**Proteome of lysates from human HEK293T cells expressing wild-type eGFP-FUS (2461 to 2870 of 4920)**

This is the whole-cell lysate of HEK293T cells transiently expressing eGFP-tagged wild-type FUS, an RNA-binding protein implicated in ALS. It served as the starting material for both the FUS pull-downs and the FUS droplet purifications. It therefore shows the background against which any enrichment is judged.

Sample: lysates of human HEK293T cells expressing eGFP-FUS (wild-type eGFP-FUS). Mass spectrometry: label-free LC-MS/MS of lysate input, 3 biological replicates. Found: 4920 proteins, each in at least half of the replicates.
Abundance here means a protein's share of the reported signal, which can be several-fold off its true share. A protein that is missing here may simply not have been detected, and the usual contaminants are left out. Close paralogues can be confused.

2461. PHKA2 Phosphorylase b kinase regulatory subunit alpha, liver isoform; 20 ppm
2462. EMD Emerin; 20 ppm
2463. MRPS18B Small ribosomal subunit protein mS40; 20 ppm
2464. SLIT2 Slit homolog 2 protein; 20 ppm
2465. CCNB1 G2/mitotic-specific cyclin-B1; 20 ppm
2466. ADAR Double-stranded RNA-specific adenosine deaminase; 20 ppm
2467. GINS1 DNA replication complex GINS protein PSF1; 20 ppm
2468. LMNB2 Lamin-B2; 20 ppm
2469. CCS Copper chaperone for superoxide dismutase; 20 ppm
2470. MTCH2 Mitochondrial carrier homolog 2; 20 ppm
2471. PPP1CC Serine/threonine-protein phosphatase PP1-gamma catalytic subunit; 20 ppm
2472. CYBA Cytochrome b-245 light chain; 20 ppm
2473. DDX23 Probable ATP-dependent RNA helicase DDX23; 20 ppm
2474. AKAP13 A-kinase anchor protein 13; 19 ppm
2475. HIGD1A HIG1 domain family member 1A, mitochondrial; 19 ppm
2476. MECR Enoyl-[acyl-carrier-protein] reductase, mitochondrial; 19 ppm
2477. MRPS34 Small ribosomal subunit protein mS34; 19 ppm
2478. PTER N-acetyltaurine hydrolase; 19 ppm
2479. AAAS Aladin; 19 ppm
2480. MOSPD2 Motile sperm domain-containing protein 2; 19 ppm
2481. ATP5IF1 ATPase inhibitor, mitochondrial; 19 ppm
2482. PPIL3 Peptidyl-prolyl cis-trans isomerase-like 3; 19 ppm
2483. L2HGDH L-2-hydroxyglutarate dehydrogenase, mitochondrial; 19 ppm
2484. VMA21 Vacuolar ATPase assembly integral membrane protein VMA21; 19 ppm
2485. SCLY Selenocysteine lyase; 19 ppm
2486. MRPL39 Large ribosomal subunit protein mL39; 19 ppm
2487. RTF1 RNA polymerase-associated protein RTF1 homolog; 19 ppm
2488. ARMC1 Armadillo repeat-containing protein 1; 19 ppm
2489. CAMK1 Calcium/calmodulin-dependent protein kinase type 1; 19 ppm
2490. SUPT4H1 Transcription elongation factor SPT4; 19 ppm
2491. H3C15 Histone H3.2; 19 ppm
2492. STRN3 Striatin-3; 19 ppm
2493. AMBRA1 Activating molecule in BECN1-regulated autophagy protein 1; 19 ppm
2494. LIMA1 LIM domain and actin-binding protein 1; 19 ppm
2495. SEC11A Signal peptidase complex catalytic subunit SEC11A; 19 ppm
2496. DDX19B ATP-dependent RNA helicase DDX19B; 19 ppm
2497. TRAPPC5 Trafficking protein particle complex subunit 5; 19 ppm
2498. STAM Signal transducing adapter molecule 1; 19 ppm
2499. FAM169A Soluble lamin-associated protein of 75 kDa; 19 ppm
2500. SMYD5 Protein-lysine N-trimethyltransferase SMYD5; 19 ppm
2501. NDRG2 Protein NDRG2; 19 ppm
2502. PRPF39 Pre-mRNA-processing factor 39; 19 ppm
2503. PRIM1 DNA primase small subunit; 19 ppm
2504. FASTKD5 FAST kinase domain-containing protein 5, mitochondrial; 19 ppm
2505. CDK6 Cyclin-dependent kinase 6; 19 ppm
2506. WDR82 WD repeat-containing protein 82; 19 ppm
2507. TP53I3 Quinone oxidoreductase PIG3; 19 ppm, detected in 2 of 3
2508. MTHFS 5-formyltetrahydrofolate cyclo-ligase; 19 ppm
2509. CTBP1 C-terminal-binding protein 1; 19 ppm
2510. COQ8A Atypical kinase COQ8A, mitochondrial; 19 ppm
2511. CTBP2 C-terminal-binding protein 2; 19 ppm
2512. NUP62 Nuclear pore glycoprotein p62; 19 ppm
2513. PNO1 RNA-binding protein PNO1; 19 ppm
2514. ZWILCH Protein zwilch homolog; 19 ppm
2515. UBR7 Putative E3 ubiquitin-protein ligase UBR7; 19 ppm
2516. DTD1 D-aminoacyl-tRNA deacylase 1; 19 ppm
2517. BCAT1 Branched-chain-amino-acid aminotransferase, cytosolic; 19 ppm
2518. NOC4L Nucleolar complex protein 4 homolog; 19 ppm
2519. IGBP1 Immunoglobulin-binding protein 1; 19 ppm
2520. PTDSS1 Phosphatidylserine synthase 1; 19 ppm
2521. HDHD3 Haloacid dehalogenase-like hydrolase domain-containing protein 3; 19 ppm
2522. CHMP2B Charged multivesicular body protein 2b; 19 ppm
2523. G6PC3 Glucose-6-phosphatase 3; 19 ppm
2524. RICTOR Rapamycin-insensitive companion of mTOR; 19 ppm
2525. RCE1 CAAX prenyl protease 2; 19 ppm
2526. AUP1 Lipid droplet-regulating VLDL assembly factor AUP1; 19 ppm
2527. IAH1 Isoamyl acetate-hydrolyzing esterase 1 homolog; 19 ppm
2528. GSTZ1 Maleylacetoacetate isomerase; 19 ppm
2529. NDUFS8 NADH dehydrogenase [ubiquinone] iron-sulfur protein 8, mitochondrial; 19 ppm
2530. NFS1 Cysteine desulfurase; 18 ppm
2531. PGAM5 Serine/threonine-protein phosphatase PGAM5, mitochondrial; 18 ppm
2532. PAK4 Serine/threonine-protein kinase PAK 4; 18 ppm
2533. GGA1 ADP-ribosylation factor-binding protein GGA1; 18 ppm
2534. ATP5F1EP2/ATP5F1E ATP synthase subunit epsilon-like protein, mitochondrial; 18 ppm
2535. HIKESHI Protein Hikeshi; 18 ppm
2536. TSR2 Pre-rRNA-processing protein TSR2 homolog; 18 ppm
2537. DCAF7 DDB1- and CUL4-associated factor 7; 18 ppm
2538. DCAKD Dephospho-CoA kinase domain-containing protein; 18 ppm
2539. DPH2 2-(3-amino-3-carboxypropyl)histidine synthase subunit 2; 18 ppm
2540. DPYSL4 Dihydropyrimidinase-related protein 4; 18 ppm
2541. AACS Acetoacetyl-CoA synthetase; 18 ppm
2542. SH3BGRL3 SH3 domain-binding glutamic acid-rich-like protein 3; 18 ppm
2543. UFM1 Ubiquitin-fold modifier 1; 18 ppm
2544. IQGAP3 Ras GTPase-activating-like protein IQGAP3; 18 ppm
2545. CTSC Dipeptidyl peptidase 1; 18 ppm
2546. TLCD1 TLC domain-containing protein 1; 18 ppm
2547. POLE4 DNA polymerase epsilon subunit 4; 18 ppm
2548. ATP6V1D V-type proton ATPase subunit D; 18 ppm
2549. DCUN1D5 DCN1-like protein 5; 18 ppm
2550. CHMP1A Charged multivesicular body protein 1a; 18 ppm
2551. BABAM2 BRISC and BRCA1-A complex member 2; 18 ppm
2552. TUBB3 Tubulin beta-3 chain; 18 ppm
2553. INTS1 Integrator complex subunit 1; 18 ppm
2554. COX17 Cytochrome c oxidase copper chaperone; 18 ppm
2555. UTP20 Small subunit processome component 20 homolog; 18 ppm
2556. UBE2Z Ubiquitin-conjugating enzyme E2 Z; 18 ppm
2557. SRRM1 Serine/arginine repetitive matrix protein 1; 18 ppm
2558. C8orf33 UPF0488 protein C8orf33; 18 ppm
2559. GTF2B Transcription initiation factor IIB; 18 ppm
2560. EIF1B Eukaryotic translation initiation factor 1b; 18 ppm
2561. SLC27A4 Long-chain fatty acid transport protein 4; 18 ppm
2562. VTI1B Vesicle transport through interaction with t-SNAREs homolog 1B; 18 ppm
2563. TMCO1 Calcium load-activated calcium channel; 18 ppm
2564. SCAMP4 Secretory carrier-associated membrane protein 4; 18 ppm
2565. STXBP1 Syntaxin-binding protein 1; 18 ppm
2566. GALM Galactose mutarotase; 18 ppm
2567. RIC8A Chaperone Ric-8A; 18 ppm
2568. PHKB Phosphorylase b kinase regulatory subunit beta; 18 ppm
2569. NNT NAD(P) transhydrogenase, mitochondrial; 18 ppm
2570. Q6ZSR9 Uncharacterized protein FLJ45252; 18 ppm
2571. NECAP2 Adaptin ear-binding coat-associated protein 2; 18 ppm
2572. PPP4R2 Serine/threonine-protein phosphatase 4 regulatory subunit 2; 18 ppm
2573. AARSD1 Alanyl-tRNA editing protein Aarsd1; 18 ppm
2574. COL18A1 Collagen alpha-1(XVIII) chain; 18 ppm
2575. POLR2G DNA-directed RNA polymerase II subunit RPB7; 18 ppm
2576. SRSF11 Serine/arginine-rich splicing factor 11; 18 ppm
2577. TP53BP2 Apoptosis-stimulating of p53 protein 2; 18 ppm
2578. CNOT3 CCR4-NOT transcription complex subunit 3; 18 ppm
2579. MYO18A Unconventional myosin-XVIIIa; 18 ppm
2580. MMGT1 ER membrane protein complex subunit 5; 18 ppm
2581. PRXL2A Peroxiredoxin-like 2A; 18 ppm
2582. CENPF Centromere protein F; 18 ppm
2583. USP28 Ubiquitin carboxyl-terminal hydrolase 28; 18 ppm
2584. USP13 Ubiquitin carboxyl-terminal hydrolase 13; 18 ppm
2585. NUDT11/NUDT10 Diphosphoinositol polyphosphate phosphohydrolase 3-beta; 18 ppm
2586. ICMT Protein-S-isoprenylcysteine O-methyltransferase; 18 ppm
2587. TEX264 Testis-expressed protein 264; 18 ppm
2588. KIF14 Kinesin-like protein KIF14; 18 ppm
2589. CEP350 Centrosome-associated protein 350; 18 ppm
2590. PNPLA6 Patatin-like phospholipase domain-containing protein 6; 18 ppm
2591. ARIH2 E3 ubiquitin-protein ligase ARIH2; 18 ppm
2592. EPN1 Epsin-1; 17 ppm
2593. NDUFA4 Cytochrome c oxidase subunit NDUFA4; 17 ppm
2594. EXOC3 Exocyst complex component 3; 17 ppm
2595. MRPS10 Small ribosomal subunit protein uS10m; 17 ppm
2596. ETHE1 Persulfide dioxygenase ETHE1, mitochondrial; 17 ppm
2597. DHRS11 Dehydrogenase/reductase SDR family member 11; 17 ppm
2598. AK6 Adenylate kinase isoenzyme 6; 17 ppm
2599. CADM1 Cell adhesion molecule 1; 17 ppm
2600. AP2S1 AP-2 complex subunit sigma; 17 ppm
2601. MRPS16 Small ribosomal subunit protein bS16m; 17 ppm
2602. ACOT9 Acyl-coenzyme A thioesterase 9, mitochondrial; 17 ppm
2603. NUDT16 U8 snoRNA-decapping enzyme; 17 ppm
2604. CHMP5 Charged multivesicular body protein 5; 17 ppm
2605. VPS33A Vacuolar protein sorting-associated protein 33A; 17 ppm
2606. TGFBI Transforming growth factor-beta-induced protein ig-h3; 17 ppm
2607. RAB5B Ras-related protein Rab-5B; 17 ppm
2608. UBE2G2 Ubiquitin-conjugating enzyme E2 G2; 17 ppm
2609. ERMP1 Endoplasmic reticulum metallopeptidase 1; 17 ppm
2610. DCK Deoxycytidine kinase; 17 ppm
2611. MRPL11 Large ribosomal subunit protein uL11m; 17 ppm
2612. MRPS11 Small ribosomal subunit protein uS11m; 17 ppm
2613. BAX Apoptosis regulator BAX; 17 ppm
2614. IFT46 Intraflagellar transport protein 46 homolog; 17 ppm
2615. ANKLE2 Ankyrin repeat and LEM domain-containing protein 2; 17 ppm
2616. PHF5A PHD finger-like domain-containing protein 5A; 17 ppm
2617. VPS50 Syndetin; 17 ppm
2618. BCR Breakpoint cluster region protein; 17 ppm
2619. ADD2 Beta-adducin; 17 ppm
2620. PUS1 Pseudouridylate synthase 1 homolog; 17 ppm
2621. BABAM1 BRISC and BRCA1-A complex member 1; 17 ppm
2622. RFC3 Replication factor C subunit 3; 17 ppm
2623. ACYP1 Acylphosphatase-1; 17 ppm
2624. PEF1 Peflin; 17 ppm
2625. SRSF4 Serine/arginine-rich splicing factor 4; 17 ppm
2626. SNAP29 Synaptosomal-associated protein 29; 17 ppm
2627. TMEM70 Transmembrane protein 70, mitochondrial; 17 ppm
2628. KIAA0825 Uncharacterized protein KIAA0825; 17 ppm
2629. ACSL1 Long-chain-fatty-acid--CoA ligase 1; 17 ppm
2630. MRPS6 Small ribosomal subunit protein bS6m; 17 ppm
2631. NELFCD Negative elongation factor C/D; 17 ppm
2632. LSM1 U6 snRNA-associated Sm-like protein LSm1; 17 ppm
2633. HOOK3 Protein Hook homolog 3; 17 ppm
2634. HDAC6 Protein deacetylase HDAC6; 17 ppm
2635. SNCA Alpha-synuclein; 17 ppm
2636. MRPL4 Large ribosomal subunit protein uL4m; 17 ppm
2637. MRPS35 Small ribosomal subunit protein mS35; 17 ppm
2638. FLYWCH2 FLYWCH family member 2; 17 ppm
2639. MRPL43 Large ribosomal subunit protein mL43; 17 ppm
2640. KIF7 Kinesin-like protein KIF7; 17 ppm
2641. DDX39A ATP-dependent RNA helicase DDX39A; 17 ppm
2642. PRKRA Interferon-inducible double-stranded RNA-dependent protein kinase activator A; 17 ppm
2643. SLC7A1 High affinity cationic amino acid transporter 1; 17 ppm
2644. PAK1 Serine/threonine-protein kinase PAK 1; 17 ppm
2645. BPHL Serine hydrolase BPHL; 17 ppm
2646. ATP6AP1 V-type proton ATPase subunit S1; 17 ppm
2647. OSBPL9 Oxysterol-binding protein-related protein 9; 17 ppm
2648. GTF3C5 General transcription factor 3C polypeptide 5; 17 ppm
2649. UNC119B Protein unc-119 homolog B; 17 ppm
2650. TSG101 Tumor susceptibility gene 101 protein; 17 ppm
2651. PTK2 Focal adhesion kinase 1; 17 ppm
2652. NBEAL2 Neurobeachin-like protein 2; 17 ppm
2653. ZNF503 Zinc finger protein 503; 17 ppm
2654. CLEC16A Protein CLEC16A; 17 ppm
2655. ATOX1 Copper transport protein ATOX1; 17 ppm
2656. PTPN1 Tyrosine-protein phosphatase non-receptor type 1; 17 ppm
2657. CRLF3 Cytokine receptor-like factor 3; 17 ppm
2658. RNF123 E3 ubiquitin-protein ligase RNF123; 17 ppm
2659. CHEK2 Serine/threonine-protein kinase Chk2; 17 ppm
2660. ME1 NADP-dependent malic enzyme; 17 ppm
2661. NCOR1 Nuclear receptor corepressor 1; 17 ppm
2662. NAGK N-acetyl-D-glucosamine kinase; 17 ppm
2663. C11orf54 Ester hydrolase C11orf54; 17 ppm
2664. SLTM SAFB-like transcription modulator; 17 ppm
2665. OSBPL8 Oxysterol-binding protein-related protein 8; 16 ppm
2666. PELO Protein pelota homolog; 16 ppm
2667. CERT1 Ceramide transfer protein; 16 ppm
2668. ACADS Short-chain specific acyl-CoA dehydrogenase, mitochondrial; 16 ppm
2669. PEX14 Peroxisomal membrane protein PEX14; 16 ppm
2670. FAHD1 Oxaloacetate tautomerase FAHD1, mitochondrial; 16 ppm
2671. SDR39U1 Epimerase family protein SDR39U1; 16 ppm
2672. CASP2 Caspase-2; 16 ppm
2673. FBN2 Fibrillin-2; 16 ppm
2674. BRD4 Bromodomain-containing protein 4; 16 ppm
2675. GPX4 Phospholipid hydroperoxide glutathione peroxidase GPX4; 16 ppm
2676. COG7 Conserved oligomeric Golgi complex subunit 7; 16 ppm
2677. TANC1 Protein TANC1; 16 ppm
2678. GNS N-acetylglucosamine-6-sulfatase; 16 ppm
2679. EMC7 Endoplasmic reticulum membrane protein complex subunit 7; 16 ppm
2680. AAR2 Protein AAR2 homolog; 16 ppm
2681. BCLAF1 Bcl-2-associated transcription factor 1; 16 ppm
2682. CARS2 Probable cysteine--tRNA ligase, mitochondrial; 16 ppm
2683. TRIP6 Thyroid receptor-interacting protein 6; 16 ppm
2684. ZCCHC8 Zinc finger CCHC domain-containing protein 8; 16 ppm
2685. GPRASP2 G-protein coupled receptor-associated sorting protein 2; 16 ppm
2686. PDCD11 Protein RRP5 homolog; 16 ppm
2687. NCOR2 Nuclear receptor corepressor 2; 16 ppm
2688. MIS18A Protein Mis18-alpha; 16 ppm
2689. TMED4 Transmembrane emp24 domain-containing protein 4; 16 ppm
2690. MICAL3 [F-actin]-monooxygenase MICAL3; 16 ppm
2691. TBC1D13 TBC1 domain family member 13; 16 ppm
2692. QTRT2 Queuine tRNA-ribosyltransferase accessory subunit 2; 16 ppm
2693. PODXL Podocalyxin; 16 ppm
2694. CORO1B Coronin-1B; 16 ppm
2695. MRPL21 Large ribosomal subunit protein bL21m; 16 ppm
2696. FAM91A1 Protein FAM91A1; 16 ppm
2697. LARP4 La-related protein 4; 16 ppm
2698. UBXN7 UBX domain-containing protein 7; 16 ppm
2699. ANXA1 Annexin A1; 16 ppm
2700. TOMM22 Mitochondrial import receptor subunit TOM22 homolog; 16 ppm
2701. VPS51 Vacuolar protein sorting-associated protein 51 homolog; 16 ppm
2702. COMMD3 COMM domain-containing protein 3; 16 ppm
2703. AFG3L2 Mitochondrial inner membrane m-AAA protease component AFG3L2; 16 ppm
2704. ZC3H18 Zinc finger CCCH domain-containing protein 18; 16 ppm
2705. ACTL6A Actin-like protein 6A; 16 ppm
2706. CDK13 Cyclin-dependent kinase 13; 16 ppm
2707. GPR180 Integral membrane protein GPR180; 16 ppm
2708. APAF1 Apoptotic protease-activating factor 1; 16 ppm
2709. GSE1 Genetic suppressor element 1; 16 ppm
2710. NMD3 60S ribosomal export protein NMD3; 16 ppm
2711. DNAJA3 DnaJ homolog subfamily A member 3, mitochondrial; 16 ppm
2712. FN3KRP Ketosamine-3-kinase; 16 ppm
2713. TAMM41 Phosphatidate cytidylyltransferase, mitochondrial; 16 ppm
2714. VPS13B Intermembrane lipid transfer protein VPS13B; 16 ppm
2715. FIS1 Mitochondrial fission 1 protein; 16 ppm
2716. RBM42 RNA-binding protein 42; 16 ppm
2717. FXR2 RNA-binding protein FXR2; 16 ppm
2718. LANCL2 LanC-like protein 2; 16 ppm
2719. DNAJC10 DnaJ homolog subfamily C member 10; 16 ppm
2720. ERCC4 DNA repair endonuclease XPF; 16 ppm
2721. MAP2K6 Dual specificity mitogen-activated protein kinase kinase 6; 16 ppm
2722. AKAP1 A-kinase anchor protein 1, mitochondrial; 16 ppm
2723. ATP13A1 Endoplasmic reticulum transmembrane helix translocase; 16 ppm
2724. EXOSC9 Exosome complex component RRP45; 16 ppm
2725. RLIG1 RNA ligase 1; 16 ppm
2726. PNN Pinin; 16 ppm
2727. SHROOM3 Protein Shroom3; 16 ppm
2728. CD99 CD99 antigen; 16 ppm
2729. CHLSN Protein cholesin; 16 ppm
2730. ERGIC1 Endoplasmic reticulum-Golgi intermediate compartment protein 1; 16 ppm
2731. LAMTOR4 Ragulator complex protein LAMTOR4; 16 ppm
2732. KIF1C Kinesin-like protein KIF1C; 16 ppm
2733. AK3 GTP:AMP phosphotransferase AK3, mitochondrial; 16 ppm
2734. PON2 Serum paraoxonase/arylesterase 2; 15 ppm
2735. PRCC Proline-rich protein PRCC; 15 ppm
2736. NLE1 Notchless protein homolog 1; 15 ppm
2737. NDUFAF3 NADH dehydrogenase [ubiquinone] 1 alpha subcomplex assembly factor 3; 15 ppm
2738. CHP1 Calcineurin B homologous protein 1; 15 ppm
2739. DHCR7 7-dehydrocholesterol reductase; 15 ppm
2740. AAK1 AP2-associated protein kinase 1; 15 ppm
2741. DDRGK1 DDRGK domain-containing protein 1; 15 ppm
2742. HEATR6 HEAT repeat-containing protein 6; 15 ppm
2743. PIP4K2A Phosphatidylinositol 5-phosphate 4-kinase type-2 alpha; 15 ppm
2744. EDF1 Endothelial differentiation-related factor 1; 15 ppm
2745. RINT1 RAD50-interacting protein 1; 15 ppm
2746. DKC1 H/ACA ribonucleoprotein complex subunit DKC1; 15 ppm
2747. SNX27 Sorting nexin-27; 15 ppm
2748. RNF214 RING finger protein 214; 15 ppm
2749. TSC22D2 TSC22 domain family protein 2; 15 ppm
2750. FAM3C Protein FAM3C; 15 ppm
2751. CDK5RAP3 CDK5 regulatory subunit-associated protein 3; 15 ppm
2752. PRKCD Protein kinase C delta type; 15 ppm
2753. UBE2Q1 Ubiquitin-conjugating enzyme E2 Q1; 15 ppm
2754. ANK2 Ankyrin-2; 15 ppm
2755. IRAK1 Interleukin-1 receptor-associated kinase 1; 15 ppm
2756. PIK3C3 Phosphatidylinositol 3-kinase catalytic subunit type 3; 15 ppm
2757. IPO13 Importin-13; 15 ppm
2758. UBL5 Ubiquitin-like protein 5; 15 ppm
2759. SEPTIN6 Septin-6; 15 ppm
2760. CASP3 Caspase-3; 15 ppm
2761. GALNT2 Polypeptide N-acetylgalactosaminyltransferase 2; 15 ppm
2762. FECH Ferrochelatase, mitochondrial; 15 ppm
2763. SPC25 Kinetochore protein Spc25; 15 ppm
2764. ARAF Serine/threonine-protein kinase A-Raf; 15 ppm
2765. SSU72 RNA polymerase II subunit A C-terminal domain phosphatase SSU72; 15 ppm
2766. RMND5A E3 ubiquitin-protein transferase RMND5A; 15 ppm
2767. HLA-A HLA class I histocompatibility antigen, A alpha chain; 15 ppm
2768. SMARCC2 SWI/SNF complex subunit SMARCC2; 15 ppm
2769. PIGS GPI-anchor transamidase component PIGS; 15 ppm
2770. PDCD6 Programmed cell death protein 6; 15 ppm
2771. DUSP9 Dual specificity protein phosphatase 9; 15 ppm
2772. MED12 Mediator of RNA polymerase II transcription subunit 12; 15 ppm
2773. NME4 Nucleoside diphosphate kinase, mitochondrial; 15 ppm
2774. RBM22 Pre-mRNA-splicing factor RBM22; 15 ppm
2775. NOP56 Nucleolar protein 56; 15 ppm
2776. NUP88 Nuclear pore complex protein Nup88; 15 ppm
2777. GRK2 Beta-adrenergic receptor kinase 1; 15 ppm
2778. ATP6V0C V-type proton ATPase 16 kDa proteolipid subunit c; 15 ppm
2779. ITGA5 Integrin alpha-5; 15 ppm
2780. MRPS2 Small ribosomal subunit protein uS2m; 15 ppm
2781. RBIS Ribosomal biogenesis factor; 15 ppm, detected in 2 of 3
2782. PCF11 Pre-mRNA cleavage complex 2 protein Pcf11; 15 ppm
2783. COG2 Conserved oligomeric Golgi complex subunit 2; 15 ppm
2784. BUB1 Mitotic checkpoint serine/threonine-protein kinase BUB1; 15 ppm
2785. MRPL38 Large ribosomal subunit protein mL38; 15 ppm
2786. GTF3C2 General transcription factor 3C polypeptide 2; 15 ppm
2787. PABPN1/BCL2L2 Polyadenylate-binding protein 2; 15 ppm
2788. TRIR Telomerase RNA component interacting RNase; 15 ppm
2789. OBSL1 Obscurin-like protein 1; 15 ppm
2790. LPCAT3 Lysophospholipid acyltransferase 5; 15 ppm
2791. MRPL37 Large ribosomal subunit protein mL37; 15 ppm
2792. ZWINT Outer kinetochore KNL1 complex subunit ZWINT; 14 ppm
2793. ZC3HAV1 Zinc finger CCCH-type antiviral protein 1; 14 ppm
2794. NKRF NF-kappa-B-repressing factor; 14 ppm
2795. ARL2BP ADP-ribosylation factor-like protein 2-binding protein; 14 ppm
2796. DENND4A C-myc promoter-binding protein; 14 ppm
2797. M6PR Cation-dependent mannose-6-phosphate receptor; 14 ppm
2798. CDK11B Cyclin-dependent kinase 11B; 14 ppm
2799. TMEM38B Trimeric intracellular cation channel type B; 14 ppm
2800. KIDINS220 Kinase D-interacting substrate of 220 kDa; 14 ppm
2801. SMG8 Nonsense-mediated mRNA decay factor SMG8; 14 ppm
2802. SH3GLB2 Endophilin-B2; 14 ppm
2803. H1-2 Histone H1.2; 14 ppm
2804. FBXL18 F-box/LRR-repeat protein 18; 14 ppm
2805. PCYT1A Choline-phosphate cytidylyltransferase A; 14 ppm
2806. NHEJ1 Non-homologous end-joining factor 1; 14 ppm
2807. HSD17B11 Estradiol 17-beta-dehydrogenase 11; 14 ppm
2808. PPP3R1 Calcineurin subunit B type 1; 14 ppm
2809. APIP Methylthioribulose-1-phosphate dehydratase; 14 ppm
2810. MRPL19 Large ribosomal subunit protein bL19m; 14 ppm
2811. RAB9A Ras-related protein Rab-9A; 14 ppm
2812. PAIP1 Polyadenylate-binding protein-interacting protein 1; 14 ppm
2813. LEO1 RNA polymerase-associated protein LEO1; 14 ppm
2814. LPCAT1 Lysophosphatidylcholine acyltransferase 1; 14 ppm
2815. DHX8 ATP-dependent RNA helicase DHX8; 14 ppm
2816. WDR18 WD repeat-containing protein 18; 14 ppm
2817. ARHGEF10 Rho guanine nucleotide exchange factor 10; 14 ppm
2818. DLG1 Disks large homolog 1; 14 ppm
2819. KIAA2013 Uncharacterized protein KIAA2013; 14 ppm
2820. ADD3 Gamma-adducin; 14 ppm
2821. GTF3C3 General transcription factor 3C polypeptide 3; 14 ppm
2822. KIFC1 Kinesin-like protein KIFC1; 14 ppm
2823. ARFGAP1 ADP-ribosylation factor GTPase-activating protein 1; 14 ppm
2824. PDCD4 Programmed cell death protein 4; 14 ppm
2825. RIPOR1 Rho family-interacting cell polarization regulator 1; 14 ppm
2826. TBCC Tubulin-specific chaperone C; 14 ppm
2827. AAMDC Mth938 domain-containing protein; 14 ppm
2828. LARP7 La-related protein 7; 14 ppm
2829. LYAR Cell growth-regulating nucleolar protein; 14 ppm
2830. RMDN1 Regulator of microtubule dynamics protein 1; 14 ppm
2831. TSC1 Hamartin; 14 ppm
2832. ACAD11 Acyl-CoA dehydrogenase family member 11; 14 ppm
2833. PUDP Pseudouridine-5'-phosphatase; 14 ppm
2834. LUC7L2 Putative RNA-binding protein Luc7-like 2; 14 ppm
2835. ANKS1A Ankyrin repeat and SAM domain-containing protein 1A; 14 ppm
2836. WRAP53 Telomerase Cajal body protein 1; 14 ppm
2837. RRAGA/RRAGB Ras-related GTP-binding protein A; 14 ppm
2838. GPKOW G-patch domain and KOW motifs-containing protein; 14 ppm
2839. HDHD2 Haloacid dehalogenase-like hydrolase domain-containing protein 2; 14 ppm
2840. MRPL23 Large ribosomal subunit protein uL23m; 14 ppm
2841. TUT7 Terminal uridylyltransferase 7; 14 ppm
2842. GNL3L Guanine nucleotide-binding protein-like 3-like protein; 14 ppm
2843. PRKCI Protein kinase C iota type; 14 ppm
2844. PRKAB1 5'-AMP-activated protein kinase subunit beta-1; 14 ppm
2845. PRTFDC1 Phosphoribosyltransferase domain-containing protein 1; 14 ppm
2846. ATP5MK ATP synthase F(0) complex subunit k, mitochondrial; 14 ppm
2847. CC2D1B Coiled-coil and C2 domain-containing protein 1B; 14 ppm
2848. EXOSC4 Exosome complex component RRP41; 14 ppm
2849. CSPG4 Chondroitin sulfate proteoglycan 4; 14 ppm
2850. AGAP3 Arf-GAP with GTPase, ANK repeat and PH domain-containing protein 3; 14 ppm
2851. DHPS Deoxyhypusine synthase; 14 ppm
2852. TOLLIP Toll-interacting protein; 14 ppm
2853. HCCS Holocytochrome c-type synthase; 14 ppm
2854. CREG1 Protein CREG1; 14 ppm
2855. KTI12 Protein KTI12 homolog; 14 ppm
2856. HP1BP3 Heterochromatin protein 1-binding protein 3; 14 ppm
2857. SPG11 Spatacsin; 14 ppm
2858. RPIA Ribose-5-phosphate isomerase; 14 ppm
2859. COA4 Cytochrome c oxidase assembly factor 4 homolog, mitochondrial; 14 ppm
2860. ATP6V0D1 V-type proton ATPase subunit d 1; 14 ppm
2861. TSEN34 tRNA-splicing endonuclease subunit Sen34; 14 ppm
2862. SMAP Small acidic protein; 14 ppm
2863. ATG4B Cysteine protease ATG4B; 14 ppm
2864. TMA16 Translation machinery-associated protein 16; 14 ppm
2865. AGK Acylglycerol kinase, mitochondrial; 14 ppm
2866. BAIAP2L1 BAR/IMD domain-containing adapter protein 2-like 1; 14 ppm
2867. RNASET2 Ribonuclease T2; 14 ppm
2868. CKS2 Cyclin-dependent kinases regulatory subunit 2; 13 ppm
2869. SELENOF Selenoprotein F; 13 ppm
2870. ATP2B4 Plasma membrane calcium-transporting ATPase 4; 13 ppm